**fadD2 (Long-chain-fatty-acid--CoA ligase), Pseudomonas putida [Q88EB6]**

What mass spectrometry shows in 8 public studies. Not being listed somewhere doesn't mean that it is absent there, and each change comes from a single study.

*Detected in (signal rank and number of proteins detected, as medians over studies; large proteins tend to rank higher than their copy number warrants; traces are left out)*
cultured cells | rank 980 of 1800 (7 studies, 790 to 1200)

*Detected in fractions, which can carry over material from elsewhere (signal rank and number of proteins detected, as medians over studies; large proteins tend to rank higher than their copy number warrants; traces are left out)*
cultured cells, membranes | rank 290 of 2400 (1 study)

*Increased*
acetate vs glucose as carbon source [Pseudomonas putida KT2440 wild-type strain cultures]: 23-fold (n=3)
glucose with acetate vs glucose alone [Pseudomonas putida KT2440 wild-type strain cultures]: 3-fold (n=3)

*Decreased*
2-aminoethylphosphonate as sole phosphorus source vs low phosphate [membrane-enriched fraction of cultured Pseudomonas putida BIRD-1 ΔaepXVW mutant cells]: 5.3-fold (n=3)
acetate-evolved clone vs parental strain, both grown in 100 mM acetate [genome-reduced Pseudomonas putida KT2440 SEM1.4 cells grown on acetate minimal medium]: 26-fold (n=4)
gacA E197K and fabB L77P double mutant vs parental strain, both grown in 100 mM acetate [genome-reduced Pseudomonas putida KT2440 SEM1.4 cells grown on acetate minimal medium]: 7.7-fold (n=4)